**Metabolite changes in bone marrow-derived macrophages from pristane-treated versus control mice (negative mode)**

Pristane, a hydrocarbon oil injected into the peritoneum, induces a lupus-like autoimmune disease in mice. Bone marrow from pristane-treated and control mice was differentiated into macrophages with M-CSF, and the cells were profiled by untargeted LC-MS in negative mode. The study protocol describes stimulation with immune complexes for the final six hours of culture.

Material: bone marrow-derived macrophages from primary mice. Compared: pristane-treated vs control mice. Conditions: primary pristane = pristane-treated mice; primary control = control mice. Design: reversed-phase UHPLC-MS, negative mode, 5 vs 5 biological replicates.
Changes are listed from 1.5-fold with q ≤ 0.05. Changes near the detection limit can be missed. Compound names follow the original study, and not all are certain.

Of 111 compounds tested, none was higher and 1 lower in “primary pristane” than in “primary control”.

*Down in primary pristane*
metabolite,fold,same_direction_in
ADP,3.6x,5/5

ADP is lower in macrophages from pristane-treated mice.